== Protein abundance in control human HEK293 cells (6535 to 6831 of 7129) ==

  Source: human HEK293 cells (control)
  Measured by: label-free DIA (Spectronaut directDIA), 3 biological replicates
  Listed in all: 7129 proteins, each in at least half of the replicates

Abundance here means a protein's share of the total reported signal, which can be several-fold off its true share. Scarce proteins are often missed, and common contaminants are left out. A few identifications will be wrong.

AKTIP [Q9H8T0]: 4.8 ppm, seen in 2 of 3; SLC27A5 [Q9Y2P5]: 4.8 ppm, seen in 2 of 3; HECA [Q9UBI9]: 4.8 ppm; CNOT6 [Q9ULM6]: 4.8 ppm, seen in 2 of 3; MTBP [Q96DY7]: 4.8 ppm; TGFBRAP1 [Q8WUH2]: 4.7 ppm; BMPR2 [Q13873]: 4.7 ppm; ARHGEF11 [O15085]: 4.7 ppm; LRP4 [O75096]: 4.7 ppm; BDP1 [A6H8Y1]: 4.7 ppm, seen in 2 of 3; ARHGEF40 [Q8TER5]: 4.7 ppm, seen in 2 of 3; JARID2 [Q92833]: 4.7 ppm; HEATR5A [Q86XA9]: 4.7 ppm, seen in 2 of 3; MANSC1 [Q9H8J5]: 4.7 ppm, seen in 2 of 3; WRN [Q14191]: 4.7 ppm; KDM5B [Q9UGL1]: 4.7 ppm; N4BP1 [O75113]: 4.7 ppm; MAP3K20 [Q9NYL2]: 4.7 ppm, seen in 2 of 3; MPC1 [Q9Y5U8]: 4.7 ppm.
ZEB2 [O60315]: 4.7 ppm; MTRF1L [Q9UGC7]: 4.7 ppm; SENP2 [Q9HC62]: 4.7 ppm; PPP1R13L [Q8WUF5]: 4.7 ppm, seen in 2 of 3; ARSK [Q6UWY0]: 4.7 ppm; FAM210B [Q96KR6]: 4.6 ppm; AGMAT [Q9BSE5]: 4.6 ppm, seen in 2 of 3; SPICE1 [Q8N0Z3]: 4.6 ppm; LAMA1 [P25391]: 4.6 ppm; POMT1 [Q9Y6A1]: 4.6 ppm; MT-CO3 [P00414]: 4.6 ppm; ABHD13 [Q7L211]: 4.6 ppm, seen in 2 of 3; CALCOCO1 [Q9P1Z2]: 4.6 ppm; FLCN [Q8NFG4]: 4.6 ppm; ZNF146 [Q15072]: 4.6 ppm; IFT20 [Q8IY31]: 4.6 ppm; IFT172 [Q9UG01]: 4.6 ppm; CASKIN2 [Q8WXE0]: 4.6 ppm; H1-6 [P22492]: 4.6 ppm.
SCMH1 [Q96GD3]: 4.6 ppm; VPS39 [Q96JC1]: 4.6 ppm; STMN3 [Q9NZ72]: 4.6 ppm, seen in 2 of 3; TMCC3 [Q9ULS5]: 4.6 ppm; KCTD18 [Q6PI47]: 4.6 ppm, seen in 2 of 3; SSX2IP [Q9Y2D8]: 4.5 ppm; RUNX1 [Q01196]: 4.5 ppm; MCTP2 [Q6DN12]: 4.5 ppm; RAPGEF2 [Q9Y4G8]: 4.5 ppm, seen in 2 of 3; TPRN [Q4KMQ1]: 4.5 ppm; ARHGAP22 [Q7Z5H3]: 4.5 ppm, seen in 2 of 3; DCAF16 [Q9NXF7]: 4.5 ppm; KRIT1 [O00522]: 4.5 ppm; ITGB3BP [Q13352]: 4.5 ppm; ZFAND5 [O76080]: 4.5 ppm, seen in 2 of 3; SCAI [Q8N9R8]: 4.5 ppm; TYW1 [Q9NV66]: 4.5 ppm; PLA2G4A [P47712]: 4.5 ppm, seen in 2 of 3; CARD19 [Q96LW7]: 4.5 ppm.
NHEJ1 [Q9H9Q4]: 4.5 ppm; RBM20 [Q5T481]: 4.5 ppm; ASIC1 [P78348]: 4.5 ppm, seen in 2 of 3; TMEM208 [Q9BTX3]: 4.5 ppm; FADD [Q13158]: 4.5 ppm, seen in 2 of 3; C11orf54 [Q9H0W9]: 4.4 ppm, seen in 2 of 3; PTPN6 [P29350]: 4.4 ppm; MGAT5 [Q09328]: 4.4 ppm, seen in 2 of 3; TUBGCP5 [Q96RT8]: 4.4 ppm, seen in 2 of 3; CPM [P14384]: 4.4 ppm; NUDT15 [Q9NV35]: 4.4 ppm; LRSAM1 [Q6UWE0]: 4.4 ppm; PKD2 [Q13563]: 4.4 ppm; MKLN1 [Q9UL63]: 4.4 ppm; GALNT16 [Q8N428]: 4.4 ppm; LARP6 [Q9BRS8]: 4.4 ppm; CCDC28A [Q8IWP9]: 4.4 ppm; UBR3 [Q6ZT12]: 4.4 ppm; EPHB2 [P29323]: 4.4 ppm.
ARHGAP18 [Q8N392]: 4.3 ppm; CDIN1 [Q9Y2V0]: 4.3 ppm, seen in 2 of 3; ZNF507 [Q8TCN5]: 4.3 ppm, seen in 2 of 3; SGO2 [Q562F6]: 4.3 ppm, seen in 2 of 3; PASK [Q96RG2]: 4.3 ppm; MARCHF7 [Q9H992]: 4.3 ppm; RPAP2 [Q8IXW5]: 4.3 ppm; FXYD5 [Q96DB9]: 4.3 ppm; CDH7 [Q9ULB5]: 4.3 ppm; ZKSCAN4 [Q969J2]: 4.3 ppm; PHF21A [Q96BD5]: 4.3 ppm; EBAG9 [O00559]: 4.3 ppm; BUB1 [O43683]: 4.3 ppm; UNC13C [Q8NB66]: 4.3 ppm; WDR7 [Q9Y4E6]: 4.3 ppm; ARHGAP12 [Q8IWW6]: 4.3 ppm; DNAJC30 [Q96LL9]: 4.3 ppm, seen in 2 of 3; MIEF2 [Q96C03]: 4.3 ppm; MTMR4 [Q9NYA4]: 4.3 ppm.
SGK3 [Q96BR1]: 4.3 ppm; ANTXR2 [P58335]: 4.3 ppm, seen in 2 of 3; ASAP1 [Q9ULH1]: 4.3 ppm; KCMF1 [Q9P0J7]: 4.3 ppm; COL6A2 [P12110]: 4.3 ppm; TSEN2 [Q8NCE0]: 4.2 ppm, seen in 2 of 3; ATP13A2 [Q9NQ11]: 4.2 ppm; TNRC18 [O15417]: 4.2 ppm; PTGR1 [Q14914]: 4.2 ppm, seen in 2 of 3; CENPL [Q8N0S6]: 4.2 ppm; DOP1B [Q9Y3R5]: 4.2 ppm; FBXO9 [Q9UK97]: 4.2 ppm; AFTPH [Q6ULP2]: 4.2 ppm; NTN1 [O95631]: 4.2 ppm; NAB1 [Q13506]: 4.2 ppm; STAT2 [P52630]: 4.2 ppm; USP12/USP46 [O75317]: 4.2 ppm; PPP1R21 [Q6ZMI0]: 4.2 ppm; UNC119 [Q13432]: 4.2 ppm, seen in 2 of 3.
KANSL3 [Q9P2N6]: 4.1 ppm; DAAM1 [Q9Y4D1]: 4.1 ppm; UCKL1 [Q9NWZ5]: 4.1 ppm, seen in 2 of 3; PIK3CA [P42336]: 4.1 ppm; FGD4 [Q96M96]: 4.1 ppm, seen in 2 of 3; CRYBG1 [Q9Y4K1]: 4.1 ppm, seen in 2 of 3; MRTFA [Q969V6]: 4.1 ppm; RAB3IP [Q96QF0]: 4.1 ppm; OPTN [Q96CV9]: 4.1 ppm; TMED3 [Q9Y3Q3]: 4.1 ppm, seen in 2 of 3; EGFLAM [Q63HQ2]: 4.1 ppm, seen in 2 of 3; SUCO [Q9UBS9]: 4.1 ppm, seen in 2 of 3; ZBED1 [O96006]: 4.1 ppm; TLK2 [Q86UE8]: 4.1 ppm, seen in 2 of 3; SH3D19 [Q5HYK7]: 4.1 ppm; PTPN12 [Q05209]: 4.1 ppm; SYK [P43405]: 4.1 ppm; NAGPA [Q9UK23]: 4.1 ppm; MASTL [Q96GX5]: 4.1 ppm.
ICE1 [Q9Y2F5]: 4 ppm; EPC1 [Q9H2F5]: 4 ppm; SIPA1L2 [Q9P2F8]: 4 ppm; IRS2 [Q9Y4H2]: 4 ppm, seen in 2 of 3; WDSUB1 [Q8N9V3]: 4 ppm, seen in 2 of 3; KLHL42 [Q9P2K6]: 4 ppm; SPINDOC [Q9BUA3]: 4 ppm, seen in 2 of 3; FBXO21 [O94952]: 4 ppm; ZNF865 [P0CJ78]: 4 ppm, seen in 2 of 3; PDE5A [O76074]: 4 ppm; DNM1 [Q05193]: 4 ppm; CC2D1B [Q5T0F9]: 4 ppm; MINDY2 [Q8NBR6]: 4 ppm, seen in 2 of 3; MTFMT [Q96DP5]: 4 ppm, seen in 2 of 3; DXO [O77932]: 4 ppm; ZFYVE19 [Q96K21]: 4 ppm, seen in 2 of 3; TMBIM1 [Q969X1]: 4 ppm; TTPAL [Q9BTX7]: 4 ppm; FAM83G [A6ND36]: 4 ppm.
KCTD3 [Q9Y597]: 4 ppm, seen in 2 of 3; BCL2 [P10415]: 4 ppm; ARHGAP19 [Q14CB8]: 4 ppm, seen in 2 of 3; RC3H1 [Q5TC82]: 4 ppm, seen in 2 of 3; PKIB [Q9C010]: 4 ppm; PRR36 [Q9H6K5]: 4 ppm; HMG20B [Q9P0W2]: 4 ppm; CDC25C [P30307]: 4 ppm; ZEB1 [P37275]: 3.9 ppm; LRIG2 [O94898]: 3.9 ppm; ADCY9 [O60503]: 3.9 ppm; EFNA5 [P52803]: 3.9 ppm, seen in 2 of 3; ITGA7 [Q13683]: 3.9 ppm, seen in 2 of 3; PLEKHG3 [A1L390]: 3.9 ppm; TMEM62 [Q0P6H9]: 3.9 ppm; WDR47 [O94967]: 3.9 ppm; SMCR8 [Q8TEV9]: 3.9 ppm; TRADD [Q15628]: 3.9 ppm; PHLPP1 [O60346]: 3.9 ppm.
PRMT6 [Q96LA8]: 3.9 ppm, seen in 2 of 3; RNF10 [Q8N5U6]: 3.9 ppm; UPP1 [Q16831]: 3.9 ppm, seen in 2 of 3; DNAAF2 [Q9NVR5]: 3.9 ppm; ZNF483 [Q8TF39]: 3.8 ppm; ZBTB48 [P10074]: 3.8 ppm, seen in 2 of 3; RNF130 [Q86XS8]: 3.8 ppm; LHFPL2 [Q6ZUX7]: 3.8 ppm; MYO9A [B2RTY4]: 3.8 ppm; CAMK1D [Q8IU85]: 3.8 ppm; TDRP [Q86YL5]: 3.8 ppm, seen in 2 of 3; GIGYF1 [O75420]: 3.8 ppm; PEX13 [Q92968]: 3.8 ppm; C15orf39 [Q6ZRI6]: 3.8 ppm; SSH2 [Q76I76]: 3.8 ppm; CASP6 [P55212]: 3.8 ppm; BRCA2 [P51587]: 3.8 ppm; SYT1 [P21579]: 3.7 ppm, seen in 2 of 3; LYSMD3 [Q7Z3D4]: 3.7 ppm.
WDR24 [Q96S15]: 3.7 ppm, seen in 2 of 3; WIPF3 [A6NGB9]: 3.7 ppm; SLBP [Q14493]: 3.7 ppm; CRAMP1 [Q96RY5]: 3.7 ppm, seen in 2 of 3; LOX [P28300]: 3.7 ppm, seen in 2 of 3; CENPE [Q02224]: 3.7 ppm, seen in 2 of 3; DFFB [O76075]: 3.7 ppm; MGARP [Q8TDB4]: 3.7 ppm; DECR2 [Q9NUI1]: 3.7 ppm, seen in 2 of 3; MAN1B1 [Q9UKM7]: 3.7 ppm; SCML1 [Q9UN30]: 3.7 ppm; MAN2C1 [Q9NTJ4]: 3.7 ppm; TTC28 [Q96AY4]: 3.7 ppm; SNX25 [Q9H3E2]: 3.7 ppm; CPQ [Q9Y646]: 3.7 ppm, seen in 2 of 3; INPP5F [Q9Y2H2]: 3.7 ppm; PTPRU [Q92729]: 3.7 ppm; EXT1 [Q16394]: 3.6 ppm, seen in 2 of 3; SMYD5 [Q6GMV2]: 3.6 ppm.
NEDD4 [P46934]: 3.6 ppm, seen in 2 of 3; C6orf89 [Q6UWU4]: 3.6 ppm; TPGS1 [Q6ZTW0]: 3.6 ppm; RASSF2 [P50749]: 3.6 ppm, seen in 2 of 3; XPR1 [Q9UBH6]: 3.6 ppm, seen in 2 of 3; KAZN [Q674X7]: 3.6 ppm, seen in 2 of 3; FZD1 [Q9UP38]: 3.6 ppm; ADGRL3 [Q9HAR2]: 3.6 ppm; DUSP9 [Q99956]: 3.6 ppm, seen in 2 of 3; PDE8A [O60658]: 3.6 ppm; MRPL51 [Q4U2R6]: 3.6 ppm, seen in 2 of 3; CEP63 [Q96MT8]: 3.5 ppm; SMG5 [Q9UPR3]: 3.5 ppm; USP34 [Q70CQ2]: 3.5 ppm, seen in 2 of 3; TOP3B [O95985]: 3.5 ppm; DYNC2H1 [Q8NCM8]: 3.5 ppm; TDRD7 [Q8NHU6]: 3.5 ppm; SLC12A6 [Q9UHW9]: 3.5 ppm; TFDP3 [Q5H9I0]: 3.5 ppm.
WRAP73 [Q9P2S5]: 3.5 ppm; DLGAP4 [Q9Y2H0]: 3.5 ppm, seen in 2 of 3; ZNF691 [Q5VV52]: 3.5 ppm; TENT2 [Q6PIY7]: 3.5 ppm, seen in 2 of 3; SLC25A16 [P16260]: 3.5 ppm, seen in 2 of 3; TRAF3 [Q13114]: 3.5 ppm, seen in 2 of 3; METTL8 [Q9H825]: 3.5 ppm, seen in 2 of 3; PEX26 [Q7Z412]: 3.4 ppm, seen in 2 of 3; LIG4 [P49917]: 3.4 ppm, seen in 2 of 3; HAUS3 [Q68CZ6]: 3.4 ppm; ZMAT5 [Q9UDW3]: 3.4 ppm; CCDC138 [Q96M89]: 3.4 ppm, seen in 2 of 3; SMTN [P53814]: 3.4 ppm, seen in 2 of 3; URGCP [Q8TCY9]: 3.4 ppm; SLC25A44 [Q96H78]: 3.4 ppm, seen in 2 of 3; ARHGAP5 [Q13017]: 3.4 ppm; GSTT2B [P0CG30]: 3.4 ppm, seen in 2 of 3; MDFIC [Q9P1T7]: 3.4 ppm; IFT56 [A0AVF1]: 3.4 ppm, seen in 2 of 3.
TCEANC2 [Q96MN5]: 3.4 ppm, seen in 2 of 3; HABP4 [Q5JVS0]: 3.4 ppm; SPRY1 [O43609]: 3.4 ppm; C9orf40 [Q8IXQ3]: 3.4 ppm; BLTP3B [A0JNW5]: 3.4 ppm, seen in 2 of 3; PJA2 [O43164]: 3.4 ppm; SFN [P31947]: 3.4 ppm, seen in 2 of 3; ARNT [P27540]: 3.4 ppm; FMN2 [Q9NZ56]: 3.4 ppm; ITGA3 [P26006]: 3.4 ppm, seen in 2 of 3; R3HCC1 [Q9Y3T6]: 3.4 ppm; SAV1 [Q9H4B6]: 3.4 ppm; ZNF780A [O75290]: 3.4 ppm; SIAE [Q9HAT2]: 3.3 ppm, seen in 2 of 3; LRRC4B [Q9NT99]: 3.3 ppm, seen in 2 of 3; GPAM [Q9HCL2]: 3.3 ppm; PRKAR1B [P31321]: 3.3 ppm; ISG15 [P05161]: 3.3 ppm, seen in 2 of 3; SECISBP2L [Q93073]: 3.3 ppm, seen in 2 of 3.
ODF2 [Q5BJF6]: 3.3 ppm; HMGN2 [P05204]: 3.3 ppm; USP3 [Q9Y6I4]: 3.3 ppm; ACSS2 [Q9NR19]: 3.3 ppm, seen in 2 of 3; RALGAPA2 [Q2PPJ7]: 3.3 ppm; MOSPD1 [Q9UJG1]: 3.3 ppm, seen in 2 of 3; NECTIN3 [Q9NQS3]: 3.3 ppm, seen in 2 of 3; DMWD [Q09019]: 3.3 ppm, seen in 2 of 3; KSR1 [Q8IVT5]: 3.3 ppm, seen in 2 of 3; LRP1 [Q07954]: 3.3 ppm; PHLDB3 [Q6NSJ2]: 3.3 ppm; RNF138 [Q8WVD3]: 3.3 ppm; PRELID3B [Q9Y3B1]: 3.3 ppm; SLC36A1 [Q7Z2H8]: 3.2 ppm; ALS2 [Q96Q42]: 3.2 ppm; TUSC1 [Q2TAM9]: 3.2 ppm; NEURL4 [Q96JN8]: 3.2 ppm, seen in 2 of 3; HDAC8 [Q9BY41]: 3.2 ppm, seen in 2 of 3; CNTROB [Q8N137]: 3.2 ppm, seen in 2 of 3.
ZNF431/ZNF714 [Q8TF32]: 3.2 ppm, seen in 2 of 3; CCDC32 [Q9BV29]: 3.2 ppm; VPS50 [Q96JG6]: 3.2 ppm; AP4M1 [O00189]: 3.2 ppm; LAMA3 [Q16787]: 3.2 ppm; KANSL2 [Q9H9L4]: 3.2 ppm; WDTC1 [Q8N5D0]: 3.2 ppm, seen in 2 of 3; CCN1 [O00622]: 3.2 ppm, seen in 2 of 3; ARHGEF10 [O15013]: 3.2 ppm; SLC26A11 [Q86WA9]: 3.2 ppm, seen in 2 of 3; UNC5B [Q8IZJ1]: 3.2 ppm, seen in 2 of 3; ANKMY2 [Q8IV38]: 3.2 ppm, seen in 2 of 3.